Title: PF3D7_0320900 – Histone H2A, Plasmodium falciparum [O97320]

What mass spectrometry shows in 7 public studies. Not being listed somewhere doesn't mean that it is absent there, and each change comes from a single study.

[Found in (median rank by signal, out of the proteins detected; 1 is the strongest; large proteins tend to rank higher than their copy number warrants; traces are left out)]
* cultured cells (Plasmodium falciparum with Homo sapiens): #1 of 2500 (1 study)
* gametocytes: #2 of 4300 (1 study)
* cultured cells: #18 of 3800 (2 studies, 11 to 24)
* asexual blood stage (Plasmodium falciparum with Homo sapiens): #40 of 5900 (1 study)
* stage V gametocytes: #390 of 2300 (1 study)

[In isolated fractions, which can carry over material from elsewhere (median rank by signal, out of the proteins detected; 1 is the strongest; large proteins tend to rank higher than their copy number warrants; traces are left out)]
* gametocytes, 45-60% sucrose fraction: #100 of 1700 (1 study)
* gametocytes, 25-35% sucrose fraction: #180 of 1600 (1 study)
* gametocytes, 35-45% sucrose fraction: #190 of 1700 (1 study)

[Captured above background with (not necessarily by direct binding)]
* GFP-trap pull-downs from nuclear extract of mixed-stage asexual Plasmodium falciparum 3D7 parasites | BDP1-GFP pull-down vs control beads | 6.7x (n=4)
* anti-HA pull-downs from nuclear extract of mixed-stage asexual Plasmodium falciparum 3D7 parasites | BDP2-HA pull-down vs control beads | 2.8x (n=4)